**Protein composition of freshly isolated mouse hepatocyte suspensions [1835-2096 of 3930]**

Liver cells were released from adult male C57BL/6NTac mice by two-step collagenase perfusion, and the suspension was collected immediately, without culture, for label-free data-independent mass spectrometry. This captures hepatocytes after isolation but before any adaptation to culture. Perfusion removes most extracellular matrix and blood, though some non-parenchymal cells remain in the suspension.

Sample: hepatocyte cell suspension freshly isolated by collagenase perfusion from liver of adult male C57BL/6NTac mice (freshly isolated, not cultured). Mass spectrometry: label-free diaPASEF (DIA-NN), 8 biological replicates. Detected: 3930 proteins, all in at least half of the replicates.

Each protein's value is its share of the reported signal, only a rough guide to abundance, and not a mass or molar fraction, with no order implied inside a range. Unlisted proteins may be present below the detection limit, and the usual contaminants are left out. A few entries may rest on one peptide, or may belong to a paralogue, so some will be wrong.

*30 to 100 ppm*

| symbol | protein id |
| --- | --- |
| Abca6 | Q8K441 |
| Acad9 | Q8JZN5 |
| Actn1 | Q7TPR4 |
| Actr3 | Q99JY9 |
| Acyp1 | P56376 |
| Adam17 | Q9Z0F8 |
| Adprs | Q8CG72 |
| Afmid | Q8K4H1 |
| Aldoa | P05064 |
| Anapc16 | Q9CPV2 |
| Apoh | Q01339 |
| Arfgap1 | Q9EPJ9 |
| Armc1 | Q9D7A8 |
| Asph | Q8BSY0 |
| Atl2 | Q6PA06 |
| Atp11c | Q9QZW0 |
| Atp2a2 | O55143 |
| Auh | Q9JLZ3 |
| Bad | Q61337 |
| Baiap2 | Q8BKX1 |
| Bcl7c/Bcl7b | O08664 |
| Blmh | Q8R016 |
| Bmp2k | Q91Z96 |
| Ca2 | P00920 |
| Caap1 | Q8VDY9 |
| Capza1/Capza2 | P47753 |
| Cbs | Q91WT9 |
| Ccdc12 | Q8R344 |
| Ccdc167 | Q9D162 |
| Ccdc50 | Q810U5 |
| Ccdc91 | Q9D8L5 |
| Cct4 | P80315 |
| Cct5 | P80316 |
| Cd302 | Q9DCG2 |
| Cdc123 | Q8CII2 |
| Cdc26 | Q99JP4 |
| Cdc42ep2 | Q8JZX9 |
| Cdo1 | P60334 |
| Cep43 | Q66JX5 |
| Chchd6 | Q91VN4 |
| Chmp7 | Q8R1T1 |
| Chordc1 | Q9D1P4 |
| Churc1 | Q6DG52 |
| Ciao2a | Q9DCL2 |
| Cisd3 | B1AR13 |
| Clcc1 | Q99LI2 |
| Cldn1 | O88551 |
| Clec2d | Q91V08 |
| Clic1 | Q9Z1Q5 |
| Cluh | Q5SW19 |
| Coa3 | Q9D2R6 |
| Colec12 | Q8K4Q8 |
| Commd10 | Q8JZY2 |
| Crot | Q9DC50 |
| Csnk1d | Q9DC28 |
| Ctif | Q6PEE2 |
| Cux1 | P53564 |
| Cyp2c40 | P56657 |
| Cyp2j5 | O54749 |
| Cyp3a13 | Q64464 |
| Cyp7b1 | Q60991 |
| Ddi2 | A2ADY9 |
| Ddx39b | Q9Z1N5 |
| Dennd1a | Q8K382 |
| Derl1 | Q99J56 |
| Dglucy | Q8BH86 |
| Dnajb1 | Q9QYJ3 |
| Dnajb9 | Q9QYI6 |
| Dnajc11 | Q5U458 |
| Dnm1l | Q8K1M6 |
| Dpp7 | Q9ET22 |
| Drap1 | Q9D6N5 |
| Dsp | E9Q557 |
| Dusp3 | Q9D7X3 |
| Ebag9 | Q9D0V7 |
| Echdc1 | Q9D9V3 |
| Ecm1 | Q61508 |
| Eif3b | Q8JZQ9 |
| Eif3f | Q9DCH4 |
| Emc7 | Q9EP72 |
| Eppk1 | Q8R0W0 |
| Eprs1 | Q8CGC7 |
| Esd | Q9R0P3 |
| Faah | O08914 |
| Fam32a | Q9CR80 |
| Fam83h | Q148V8 |
| Fam98b | Q80VD1 |
| Farsb | Q9WUA2 |
| Fcho2 | Q3UQN2 |
| Fmo1 | P50285 |
| Fnbp1 | Q80TY0 |
| Foxo3 | Q9WVH4 |
| Galc | P54818 |
| Gatad2a | Q8CHY6 |
| Get3 | O54984 |
| Gga1 | Q8R0H9 |
| Ggt5 | Q9Z2A9 |
| Gldc | Q91W43 |
| Gna13 | P27601 |
| Golga1 | Q9CW79 |
| Gpam | Q61586 |
| Grb2 | Q60631 |
| Gss | P51855 |
| Gsta4/Gsta3 | P24472 |
| Gstm3 | P19639 |
| Gstt3 | Q99L20 |
| Gys2 | Q8VCB3 |
| H6pd | Q8CFX1 |
| Hdhd2 | Q3UGR5 |
| Hm13 | Q9D8V0 |
| Hmgcs1 | Q8JZK9 |
| Hnf1a | P22361 |
| Hnrnpa1 | P49312 |
| Hpn | O35453 |
| Hrg | Q9ESB3 |
| Hspa13 | Q8BM72 |
| Htatsf1 | Q8BGC0 |
| Ido2 | Q8R0V5 |
| Ift20 | Q61025 |
| Igfbp2 | P47877 |
| Itgb5 | O70309 |
| Kank3 | Q9Z1P7 |
| Kif5b | Q61768 |
| Kxd1 | Q80XH1 |
| Lemd3 | Q9WU40 |
| Lgalsl | Q8VED9 |
| Lhpp | Q9D7I5 |
| Lonp2 | Q9DBN5 |
| Lsm14b | Q8CGC4 |
| Lyrm4 | Q8K215 |
| Magi1 | Q6RHR9 |
| Man1a1 | P45700 |
| Map7d1 | A2AJI0 |
| Mbnl1 | Q9JKP5 |
| Mccc2 | Q3ULD5 |
| Med9 | Q8VCS6 |
| Mier1 | Q5UAK0 |
| Mme | Q61391 |
| Mrpl42 | Q9CPV3 |
| Mrps22 | Q9CXW2 |
| Mrps23 | Q8VE22 |
| mt-Nd3 | P03899 |
| Mtx1 | P47802 |
| Mvp | Q9EQK5 |
| Myg1 | Q9JK81 |
| Naa38 | Q9D2U5 |
| Nat8f2 | Q8CHQ9 |
| Naxd | Q9CZ42 |
| Ndel1 | Q9ERR1 |
| Nipsnap3b | Q9CQE1 |
| Nnt | Q61941 |
| Npm3 | Q9CPP0 |
| Nr3c1 | P06537 |
| Nrf1 | Q9WU00 |
| Nsmce2 | Q91VT1 |
| Nudt5 | Q9JKX6 |
| Otud4 | B2RRE7 |
| Oxsr1 | Q6P9R2 |
| Pakap | O54931 |
| Pcmtd1 | P59913 |
| Pdcd6 | P12815 |
| Pdlim5 | Q8CI51 |
| Pdxdc1 | Q99K01 |
| Pdxk | Q8K183 |
| Pecr | Q99MZ7 |
| Pgd | Q9DCD0 |
| Pgghg | Q8BP56 |
| Pja2 | Q80U04 |
| Ppdpf | Q9CR37 |
| Ppp1r10 | Q80W00 |
| Ppp2cb/Ppp2ca | P62715 |
| Prkar2a | P12367 |
| Prrc2b | Q7TPM1 |
| Psma1 | Q9R1P4 |
| Psma3 | O70435 |
| Psma4 | Q9R1P0 |
| Psmb4 | P99026 |
| Psmb7 | P70195 |
| Psmc5 | P62196 |
| Psmd13 | Q9WVJ2 |
| Psmf1 | Q8BHL8 |
| Ptprk | P35822 |
| Pxmp4 | Q9JJW0 |
| Pycr3 | Q9DCC4 |
| Q9CWU4 | Q9CWU4 |
| Rab33b | O35963 |
| Rbm17 | Q8JZX4 |
| Rbm33 | Q9CXK9 |
| Rbms1 | Q91W59 |
| Rer1 | Q9CQU3 |
| Retreg2 | Q6NS82 |
| Rnf13 | O54965 |
| Rps19bp1 | Q8C6B9 |
| Rps2 | P25444 |
| Rps27/Rps27l | Q6ZWU9 |
| Rrp36 | Q3UFY0 |
| Rsu1 | Q01730 |
| S100a9 | P31725 |
| Saa1 | P05366 |
| Samm50 | Q8BGH2 |
| Scaf8 | Q6DID3 |
| Scamp3 | O35609 |
| Sco1 | Q5SUC9 |
| Scrn2 | Q8VCA8 |
| Sdc4 | O35988 |
| Sec13 | Q9D1M0 |
| Sec22b | O08547 |
| Serpina1b/Serpina1c/Serpina1d | P22599 |
| Shroom2 | A2ALU4 |
| Slc22a1 | O08966 |
| Slc25a12/Slc25a13 | Q8BH59 |
| Slc44a2 | Q8BY89 |
| Smpdl3a | P70158 |
| Snrpd3 | P62320 |
| Sorbs1 | Q62417 |
| Sorbs3 | Q9R1Z8 |
| Spag9 | Q58A65 |
| Sqor | Q9R112 |
| Srp54 | P14576 |
| Srp68 | Q8BMA6 |
| Srsf6 | Q3TWW8 |
| Ssr3 | Q9DCF9 |
| Stau1 | Q9Z108 |
| Sts | P50427 |
| Sult1a1 | P52840 |
| Tbcb | Q9D1E6 |
| Tcof1 | O08784 |
| Tcp1 | P11983 |
| Tfeb | Q9R210 |
| Tfip11 | Q9ERA6 |
| Thoc7 | Q7TMY4 |
| Thyn1 | Q91YJ3 |
| Timd2 | Q8R183 |
| Timm50 | Q9D880 |
| Tma16 | Q9CR02 |
| Tmed10 | Q9D1D4 |
| Tnip1 | Q9WUU8 |
| Tomm22 | Q9CPQ3 |
| Tpm2 | P58774 |
| Tpp2 | Q64514 |
| Trak1 | Q6PD31 |
| Trip10 | Q8CJ53 |
| Tsfm | Q9CZR8 |
| Tssc4 | Q9JHE7 |
| Ube2i | P63280 |
| Ubtf | P25976 |
| Ubxn7 | Q6P5G6 |
| Ugt1a6 | Q64435 |
| Urod | P70697 |
| Utp14a | Q640M1 |
| Vamp4 | O70480 |
| Vnn1 | Q9Z0K8 |
| Vps37a | Q8CHS8 |
| Vti1a | O89116 |
| Xylb | Q3TNA1 |
| Ylpm1 | Q9R0I7 |
| Yme1l1 | O88967 |
| Zc3h11a | Q6NZF1 |
| Zc3h14 | Q8BJ05 |
| Zfp91 | Q62511 |
| Zmat2 | Q9CPW7 |
| Znf326 | O88291 |